# Bos taurus Splicing factor 3B subunit 5 (SF3B5) [Q56K13]

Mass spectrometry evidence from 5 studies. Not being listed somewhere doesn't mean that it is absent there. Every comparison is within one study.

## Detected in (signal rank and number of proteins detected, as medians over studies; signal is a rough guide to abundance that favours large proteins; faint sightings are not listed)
  blastocyst [#1200 of 2300 (1 study)]
  rumen epithelium [#1700 of 3000 (1 study)]
  granulosa cells [#2100 of 4100 (1 study)]
  anterior pituitary [#2500 of 3800 (1 study)]

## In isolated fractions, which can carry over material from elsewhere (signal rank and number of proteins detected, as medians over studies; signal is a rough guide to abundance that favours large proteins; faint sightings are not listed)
  endometrium, decellularized extracellular matrix [#260 of 1900 (1 study)]
  oviduct, decellularized extracellular matrix [#590 of 2500 (1 study)]
  ovarian medulla, decellularized extracellular matrix [#630 of 2200 (1 study)]

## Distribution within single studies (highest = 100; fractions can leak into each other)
  endometrium decellularized extracellular matrix 100, ovarian medulla decellularized extracellular matrix 41, oviduct decellularized extracellular matrix 40, ovarian cortex decellularized extracellular matrix 37

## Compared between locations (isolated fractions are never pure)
  endometrium vs oviduct — Bos taurus decellularized extracellular matrix — 2.3× higher (n=10)